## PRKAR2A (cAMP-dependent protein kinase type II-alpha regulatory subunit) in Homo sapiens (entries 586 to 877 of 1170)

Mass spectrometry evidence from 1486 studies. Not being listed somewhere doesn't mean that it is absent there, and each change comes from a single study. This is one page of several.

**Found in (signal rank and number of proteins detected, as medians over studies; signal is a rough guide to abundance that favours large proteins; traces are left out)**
* nasal secretions | no. 750 of 1400 (1 study)
* MDA-MB-468 cells | no. 1500 of 5600 (5 studies, 1200 to 1800)
* DAOY cells | no. 1600 of 5900 (2 studies, 1200 to 1900)
* Ramos cells | no. 1400 of 4500 (5 studies, 1100 to 1600)
* vertebra | no. 1500 of 5700 (1 study)
* Expi293F cells | no. 1200 of 3400 (1 study)
* KG-1 cells | no. 1600 of 6000 (1 study)
* H292 cells | no. 830 of 1700 (1 study)
* gingiva | no. 770 of 1400 (1 study)
* meninges | no. 1100 of 2800 (2 studies, 750 to 1400)
* skull | no. 1500 of 5100 (1 study)
* ileal surface epithelium | no. 660 of 1100 (1 study)
* patient-derived tumoroids | no. 1700 of 6600 (1 study)
* NLF cells | no. 1200 of 3600 (1 study)
* ABC-1 cells | no. 1200 of 3300 (1 study)
* JHOC-5 cells | no. 1700 of 6900 (2 studies, 1400 to 2000)
* OVCAR-8 cells | no. 1600 of 6000 (3 studies, 1400 to 1700)
* keratinocytes | no. 1300 of 4000 (5 studies, 120 to 1800)
* HMy2.C1R cells | no. 1800 of 7700 (1 study)
* LGG275 astrocytoma cells | no. 1500 of 5300 (1 study)
* N/TERT-1 keratinocytes | no. 1700 of 6900 (1 study)
* B-ALL cells | no. 880 of 1800 (1 study)
* bone marrow | no. 1300 of 3800 (2 studies, 960 to 1600)
* MKN45 cells | no. 1000 of 2400 (1 study)
* 451Lu cells | no. 1300 of 4000 (1 study)
* giant cell tumor of bone cells | no. 1700 of 7000 (1 study)
* MKL-1 cells (Homo sapiens with Merkel cell polyomavirus) | no. 1300 of 3900 (1 study)
* MCF-7 cells | no. 1400 of 4800 (28 studies, middle half 1100 to 1900)
* ascending colon | no. 990 of 2300 (1 study)
* 1BR3-hTERT cells | no. 1800 of 7400 (1 study)
* bronchial epithelial cells (Homo sapiens with Severe acute respiratory syndrome coronavirus 2) | no. 1500 of 5400 (1 study)
* D283 Med cells | no. 2000 of 9600 (1 study)
* head and neck squamous cell carcinoma tumor | no. 2000 of 9200 (1 study)
* monocyte-derived mature dendritic cells | no. 1300 of 3900 (1 study)
* 2102Ep cells | no. 1200 of 3200 (1 study)
* COR-L24 cells | no. 1900 of 8500 (1 study)
* tumor-associated macrophages | no. 1400 of 4700 (2 studies, 1100 to 1800)
* oral squamous cell carcinoma tissue | no. 860 of 1700 (1 study)
* KM12L4a cells | no. 1600 of 5600 (1 study)
* bone marrow mesenchymal progenitor cells | no. 1200 of 3500 (1 study)
* LN-18 cells | no. 1000 of 2300 (1 study)
* KGN cells | no. 1300 of 4100 (3 studies, 1300 to 1400)
* iPS cells | no. 1200 of 3400 (5 studies, 1000 to 2000)
* anus | no. 1100 of 2600 (1 study)
* CaOV3 cells | no. 1500 of 5000 (1 study)
* cerebellum | no. 1300 of 3700 (5 studies, 1000 to 1900)
* MM.1S cells | no. 1600 of 5600 (8 studies, middle half 1300 to 1900)
* low-density neutrophils | no. 1200 of 3200 (1 study)
* glioblastoma stem cells | no. 1100 of 2900 (2 studies, 1000 to 1300)
* ventricular zone | no. 1100 of 2600 (1 study)
* SF188 cells | no. 1100 of 2800 (1 study)
* MKN cells | no. 1000 of 2200 (1 study)
* LN-229 cells | no. 1100 of 2900 (1 study)
* NCM460 cells | no. 790 of 1300 (1 study)
* monocyte-derived macrophages | no. 1300 of 3900 (10 studies, middle half 1000 to 1400)
* 3D intestinal model | no. 700 of 1100 (1 study)
* NT2-D1 cells | no. 1500 of 4800 (1 study)
* Ewing sarcoma cells | no. 1800 of 7300 (1 study)
* trophectoderm stem cells | no. 1200 of 3000 (1 study)
* monocyte-derived mature dendritic cells (Homo sapiens with Human alphaherpesvirus 2) | no. 1300 of 3900 (1 study)
* HCC1937 cells | no. 1400 of 4100 (1 study)
* OCI-Ly1 cells | no. 1900 of 7900 (1 study)
* HEL92.1.7 cells | no. 1600 of 5800 (1 study)
* SIG-M5 cells | no. 1600 of 5800 (1 study)
* SK-N-BE(2)-C cells | no. 1500 of 4700 (1 study)
* A549-ACE2 cells | no. 1600 of 5700 (3 studies, 1100 to 2600)
* anterior lens capsule | no. 1600 of 5500 (1 study)
* gingival fibroblasts (Homo sapiens with Human alphaherpesvirus 1) | no. 1600 of 5200 (1 study)
* induced pluripotent stem cells | no. 1800 of 7000 (20 studies, middle half 1400 to 2100)
* AMO-1 cells | no. 1400 of 3900 (2 studies, 1300 to 1400)
* podocytes | no. 1100 of 2700 (2 studies, 1000 to 1200)
* A549-ACE2 cells (Homo sapiens with Severe acute respiratory syndrome coronavirus 2) | no. 1600 of 5700 (3 studies, 1100 to 2700)
* tubulointerstitium | no. 780 of 1300 (1 study)
* mature monocyte-derived dendritic cells | no. 1300 of 3800 (1 study)
* A549 cells (Homo sapiens with Influenza B virus) | no. 1600 of 5300 (1 study)
* neural stem cell spheroids | no. 1100 of 2600 (1 study)
* EOL-1 cells | no. 1700 of 5900 (1 study)
* K029A cells | no. 1800 of 6600 (1 study)
* monocyte-derived mature dendritic cells (Homo sapiens with Human alphaherpesvirus 1) | no. 1400 of 3900 (1 study)
* amnion | no. 1000 of 2100 (1 study)
* white matter | no. 1300 of 3600 (3 studies, 650 to 1300)
* meibomian gland carcinoma cells | no. 1400 of 3800 (1 study)
* A549 cells (Homo sapiens with Severe acute respiratory syndrome coronavirus 2) | no. 1400 of 4100 (4 studies, 900 to 1900)
* oral squamous cell carcinoma | no. 1500 of 4600 (1 study)
* AGS cells | no. 1600 of 5300 (3 studies, 1400 to 2900)
* OKF6/TERT1 cells | no. 1400 of 4100 (1 study)
* mature monocyte-derived dendritic cells (Homo sapiens with human herpesvirus 1) | no. 1400 of 3800 (1 study)
* tonsil | no. 1400 of 3600 (2 studies, 1300 to 1400)
* OCI-AML5 cells | no. 1700 of 5900 (1 study)
* T24 cells | no. 1200 of 3000 (3 studies, 1100 to 1400)
* teratoma | no. 1300 of 3400 (1 study)
* DU145 cells | no. 1800 of 6200 (2 studies, 1500 to 2100)
* cardiac microtissue | no. 1300 of 3300 (1 study)
* EBC-1 cells | no. 1600 of 5000 (2 studies, 1500 to 1700)
* neural progenitor cells | no. 1800 of 6500 (4 studies, 1100 to 2200)
* PANC-1 and stellate cell co-culture | no. 1100 of 2200 (1 study)
* N/TERT keratinocytes | no. 1600 of 4700 (1 study)
* CD34+ bone marrow cells | no. 1500 of 4100 (1 study)
* AC16 cells | no. 1800 of 6500 (2 studies, 1700 to 2000)
* gingival crevicular fluid (Homo sapiens with microbial community) | no. 1100 of 2500 (1 study)
* iPSC-derived podocytes | no. 1300 of 3400 (1 study)
* adipose-derived stem cells | no. 1300 of 3100 (1 study)
* stem cell-derived islets | no. 1600 of 4700 (1 study)
* Hs 766T cells | no. 1100 of 2400 (2 studies, 1100 to 1200)
* prostate tumor xenograft | no. 900 of 1500 (1 study)
* SUIT-2.028 cells | no. 970 of 1700 (1 study)
* medulla oblongata | no. 1300 of 2900 (1 study)
* SNU-387 cells | no. 1800 of 6300 (2 studies, 1400 to 2300)
* BxPC-3 cells | no. 1300 of 3300 (3 studies, 1300 to 1400)
* frontal lobe | no. 1300 of 3000 (1 study)
* occipital artery | no. 1500 of 4200 (1 study)
* placenta | no. 930 of 1600 (3 studies, 550 to 1100)
* SD-1 cells | no. 1800 of 5700 (1 study)
* LM3 cells | no. 1700 of 5300 (1 study)
* HPAF-II cells | no. 1200 of 2700 (3 studies, 1000 to 1400)
* stratum corneum | no. 1400 of 3500 (1 study)
* CD4+ T cells | no. 1700 of 5200 (4 studies, 870 to 2200)
* T-REx-293 cells | no. 2000 of 7100 (2 studies, 1700 to 2300)
* blood platelets | no. 1000 of 1900 (3 studies, 810 to 1300)
* QBI-293 cells | no. 2000 of 7000 (1 study)
* PeTa cells | no. 1400 of 3700 (1 study)
* OCI cells | no. 1300 of 2900 (1 study)
* pancreatic ductal adenocarcinoma xenograft (Homo sapiens with Mus musculus) | no. 1300 of 2800 (1 study)
* HFF-1 cells (Homo sapiens with Monkeypox virus) | no. 1300 of 3000 (1 study)
* endometrial stromal cells | no. 860 of 1300 (1 study)
* platelets | no. 1400 of 3500 (4 studies, 1300 to 2000)
* LNCaP AI cells | no. 2000 of 6700 (1 study)
* HaCaT cells | no. 1800 of 5800 (5 studies, 1500 to 2100)
* H1975 cells | no. 1300 of 3000 (1 study)
* blood | no. 1400 of 3400 (1 study)
* outer annulus fibrosus | no. 940 of 1500 (1 study)
* sputum | no. 1200 of 2600 (1 study)
* VM-Cub-1 cells | no. 1200 of 2400 (1 study)
* T cells | no. 1500 of 3700 (7 studies, 890 to 1800)
* SCaBER cells | no. 1800 of 5400 (1 study)
* 1411H cells | no. 1100 of 2100 (1 study)
* Jurkat cells | no. 2000 of 6300 (16 studies, middle half 1700 to 2300)
* CD8+ CAR-T cells | no. 2000 of 6400 (1 study)
* MEG-01 cells | no. 2100 of 7300 (2 studies, 1500 to 2700)
* SK-N-BE(2) cells | no. 2000 of 6600 (2 studies, 1400 to 2600)
* bone marrow stromal stem cells | no. 1500 of 3700 (1 study)
* HLE-B3 cells | no. 1700 of 4600 (1 study)
* HaCaT cells (Homo sapiens with Human alphaherpesvirus 1) | no. 1900 of 5800 (1 study)
* H4 cells | no. 1800 of 5100 (1 study)
* MO3.13 cells | no. 1000 of 1700 (3 studies, 470 to 1200)
* OCI-AML2 cells | no. 1800 of 5200 (2 studies, 1700 to 1900)
* NB4 cells | no. 1800 of 4900 (2 studies, 1700 to 1800)
* macrophages | no. 1500 of 3600 (2 studies, 1500 to 1600)
* OMM2.5 cells | no. 1500 of 3400 (1 study)
* HK-2 cells | no. 1700 of 4600 (2 studies, 1200 to 2300)
* C-28/I2 cells | no. 1600 of 3800 (1 study)
* HCA2 fibroblasts | no. 1100 of 2000 (1 study)
* esophageal epithelium | no. 1300 of 2500 (1 study)
* HCT116 cells | no. 1800 of 5300 (31 studies, middle half 1600 to 2100)
* SGBS preadipocytes | no. 1300 of 2600 (1 study)
* cultured breast cell line | no. 2100 of 6900 (1 study)
* epidermis of skin equivalent | no. 1600 of 3700 (1 study)
* NBL-S cells | no. 1600 of 3900 (1 study)
* WM-266-4 cells | no. 1300 of 2500 (1 study)
* intrahepatic cholangiocarcinoma cell lines | no. 1300 of 2700 (1 study)
* trigeminal ganglion | no. 1200 of 2300 (1 study)
* WaGa cells (Homo sapiens with Merkel cell polyomavirus) | no. 1700 of 4200 (1 study)
* SQ20B cells | no. 1500 of 3200 (1 study)
* BE(2)-C cells | no. 1900 of 5400 (2 studies, 1100 to 2700)
* UT-7 cells | no. 2000 of 5900 (1 study)
* pancreatic cancer cell lines | no. 1600 of 3500 (1 study)
* mature monocyte-derived dendritic cells (Homo sapiens with human herpesvirus 2) | no. 1600 of 3800 (1 study)
* induced regulatory T cells | no. 1500 of 3500 (1 study)
* HEL cells | no. 1900 of 5500 (1 study)
* bone marrow leukemic blasts | no. 1200 of 2200 (1 study)
* Flp-In T-REx 293 cells | no. 2400 of 8300 (1 study)
* H1792 cells | no. 1400 of 2900 (1 study)
* SCC61 cells | no. 1500 of 3300 (1 study)
* 92-1 cells | no. 1400 of 2900 (1 study)
* acute myeloid leukemia cells | no. 1700 of 4300 (1 study)
* KG-1a cells | no. 2100 of 6000 (1 study)
* JSQ-3 cells | no. 1500 of 3300 (1 study)
* pheochromocytoma cells | no. 1600 of 3600 (1 study)
* urine | no. 1200 of 2100 (2 studies, 1100 to 1400)
* circulating osteoprogenitor cells | no. 1400 of 2900 (1 study)
* MUTZ-3 cells | no. 1700 of 4200 (1 study)
* T2 cells | no. 1900 of 4700 (1 study)
* PNT1A cells | no. 2000 of 5300 (1 study)
* NALM-6 cells | no. 2400 of 8100 (1 study)
* MDA-MB-415 cells | no. 1700 of 4000 (1 study)
* SET-2 cells | no. 2100 of 5900 (1 study)
* BPH1 cells | no. 1100 of 1600 (1 study)
* seminal vesicle | no. 1200 of 1800 (1 study)
* HSMM-C3 cells | no. 1800 of 4100 (1 study)
* A431/CCKBR cells | no. 1600 of 3500 (1 study)
* HPAC cells | no. 1400 of 2400 (3 studies, 1100 to 1500)
* JeKo-1 cells | no. 2100 of 5500 (1 study)
* OMM2.3 cells | no. 1600 of 3300 (1 study)
* HFE145 cells | no. 1400 of 2400 (1 study)
* NUGC-4 cells | no. 1400 of 2300 (1 study)
* H226 cells | no. 1600 of 3100 (1 study)
* dentate gyrus | no. 2000 of 4900 (1 study)
* monocytes (Homo sapiens with Zika virus) | no. 1500 of 2800 (1 study)
* HSC-6 cells | no. 1600 of 3200 (1 study)
* pelvis | no. 2100 of 5400 (1 study)
* CuFi-5 cells | no. 1700 of 3700 (1 study)
* Caki-2 cells | no. 1600 of 3300 (1 study)
* MEL202 R625G-DEG cells | no. 2600 of 7900 (1 study)
* Capan-2 cells | no. 1400 of 2400 (3 studies, 1300 to 1400)
* NUGC cells | no. 1400 of 2200 (1 study)
* PL-21 cells | no. 2200 of 5700 (1 study)
* stem cell-derived cerebral organoids | no. 2200 of 5600 (1 study)
* ChiPS4 cells | no. 1800 of 3900 (1 study)
* thrombus | no. 1400 of 2300 (1 study)
* HFF cells infected with parasites (Toxoplasma gondii with Homo sapiens) | no. 1900 of 4000 (1 study)
* Caki-1 cells | no. 1600 of 2800 (2 studies, 1400 to 1800)
* Merkel cell carcinoma xenograft tumor (Homo sapiens with Mus musculus) | no. 3100 of 11000 (1 study)
* ACHN cells | no. 1800 of 3400 (1 study)
* iPSC-derived midbrain progenitor cells | no. 2500 of 6700 (1 study)
* H460 cells | no. 2100 of 4800 (2 studies, 1800 to 2400)
* ACH-3P cells | no. 1600 of 2600 (1 study)
* GSC456 glioblastoma stem cells | no. 2600 of 7000 (1 study)
* amniotic fluid cells | no. 1500 of 2200 (2 studies, 1200 to 1700)
* pluripotent stem cells | no. 2400 of 5600 (1 study)
* CFPAC-1 cells | no. 1500 of 2200 (2 studies, 1400 to 1500)
* triple-negative breast cancer cells | no. 1600 of 2300 (1 study)
* Burkitt lymphoma tumor | no. 2300 of 4900 (1 study)
* skull bone marrow | no. 2200 of 4300 (1 study)
* HGEK-16 gingival keratinocytes (Homo sapiens with Aggregatibacter aphrophilus with Aggregatibacter actinomycetemcomitans) | no. 1900 of 3300 (1 study)
* H1944 cells | no. 1700 of 2700 (1 study)
* OV81.2 cells | no. 2900 of 7200 (1 study)
* epithelial cells | no. 1800 of 2900 (1 study)
* iPSC-derived cardiomyocyte differentiation culture | no. 2300 of 4400 (1 study)
* activated CD4+ T cells | no. 2000 of 3400 (1 study)
* ERα-CALUX cells | no. 2400 of 4700 (1 study)
* HGEK-16 gingival keratinocytes | no. 1900 of 3100 (1 study)
* colon cancer cells | no. 2800 of 6100 (1 study)
* RERF-LC-KJ cells | no. 2000 of 3300 (1 study)
* ML-2 cells | no. 2700 of 5800 (1 study)
* HGEK-16 gingival keratinocytes (Homo sapiens with Aggregatibacter aphrophilus) | no. 2100 of 3300 (1 study)
* SK-N-BE(2) cells (Homo sapiens with Human alphaherpesvirus 3) | no. 2700 of 5600 (1 study)
* A549-ACE2 cells (Homo sapiens with Severe acute respiratory syndrome-related coronavirus) | no. 2800 of 5700 (1 study)
* OV231 cells | no. 3200 of 7200 (1 study)
* cultured adipocytes | no. 3000 of 6000 (1 study)
* CD4+ CAR-T cells | no. 2800 of 5100 (1 study)
* A-498 cells | no. 3400 of 7400 (1 study)
* SEM cells | no. 3600 of 8100 (1 study)
* pelvis bone marrow | no. 3000 of 5500 (1 study)
* HCT-15 cells | no. 3200 of 5900 (2 studies, 2400 to 3900)
* vertebra bone marrow | no. 3600 of 5400 (1 study)

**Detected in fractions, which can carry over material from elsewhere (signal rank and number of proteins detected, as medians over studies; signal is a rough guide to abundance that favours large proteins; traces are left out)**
* seminal plasma, extracellular vesicles | no. 28 of 2200 (1 study)
* KE-37 cells, centrosomes | no. 41 of 3000 (1 study)
* Caco-2 cells, membranes | no. 150 of 2600 (1 study)
* HEK293T cells, gel filtration complex fractions | no. 130 of 1500 (1 study)
* HEK293T cells, REEP5-positive ER membrane vesicles | no. 250 of 3700 (1 study)
* Ewing sarcoma xenograft tumors, plasma membrane (Homo sapiens with Mus musculus) | no. 190 of 1800 (1 study)
* liver, low-speed pellet | no. 310 of 3600 (1 study)
* aorta, whole extract | no. 230 of 2000 (1 study)
* iPSC-derived astrocytes, extracellular vesicles | no. 320 of 3600 (1 study)
* white matter, extracellular vesicles | no. 390 of 3500 (1 study)
* appendix, lysosome-enriched fraction | no. 320 of 2100 (1 study)
* retina, extracellular vesicles | no. 260 of 1300 (1 study)
* retinal pigment epithelium, mitochondria-enriched fraction | no. 470 of 4100 (1 study)
* brain microvascular endothelial cells, extracellular vesicles | no. 400 of 2900 (1 study)
* iPSC-derived astrocytes, extracellular vesicles (Homo sapiens with JC polyomavirus) | no. 460 of 3600 (1 study)
* Expi293F cells, extracellular vesicles | no. 410 of 2900 (1 study)
* aorta, anion exchange early peak | no. 260 of 1200 (1 study)
* HEK293T cells, microsomes | no. 620 of 6400 (1 study)
* glioma cells, extracellular vesicles | no. 250 of 980 (1 study)
* LNCaP cells, extracellular vesicles | no. 500 of 3800 (1 study)
* keratinocytes, integrin adhesion complexes | no. 320 of 1500 (1 study)
* aorta, anion exchange late peak | no. 290 of 1200 (1 study)
* SHEP21N cells, membranes | no. 490 of 3200 (1 study)
* urine, extracellular vesicles | no. 360 of 1600 (2 studies, 330 to 390)
* HEK293 cells, nucleoplasm | no. 530 of 3400 (1 study)
* fibroblasts, cytosol (Homo sapiens with Murine respirovirus) | no. 700 of 5900 (1 study)
* amniotic fluid, extracellular vesicles | no. 530 of 3400 (3 studies, 260 to 780)
* fibroblasts, cytosol | no. 730 of 6100 (1 study)
* aorta, heparin cation exchange peak | no. 400 of 1900 (1 study)
* DiFi cells, extracellular nanoparticles | no. 350 of 1300 (1 study)
* breast adipose tissue, extracellular vesicles | no. 460 of 2300 (1 study)
* naive pluripotent stem cells, chromatin | no. 720 of 5600 (1 study)
* MDA-MB-231 cells, membranes | no. 640 of 4300 (1 study)
* foreskin fibroblasts, cytoplasm | no. 770 of 5900 (1 study)
* engineered vascular tissue, ECM-enriched extract (guanidine) | no. 900 of 7800 (1 study)
* NCI-H358 tumoroids, extracellular matrix extract | no. 520 of 2500 (1 study)
* PANC-1 cells, extracellular vesicles | no. 520 of 2500 (1 study)
* Huh7 cells, cytoplasm | no. 790 of 5700 (1 study)
* rhabdomyosarcoma cells, membranes | no. 700 of 4500 (1 study)
* IMR-90 cells, soluble fraction | no. 890 of 7100 (1 study)
* 3D bone model, culture medium | no. 520 of 2300 (1 study)
* HEK293T cells, mitochondria | no. 570 of 2700 (1 study)
* nasal epithelial cells, mucus | no. 700 of 4000 (1 study)
* PC-3 cells, membranes | no. 760 of 4600 (1 study)
* neuroblastoma xenograft, plasma membrane | no. 750 of 4400 (1 study)
* iPSC-derived astrocytes, culture medium | no. 630 of 3100 (1 study)
* engineered vascular tissue, soluble extract | no. 1000 of 8100 (1 study)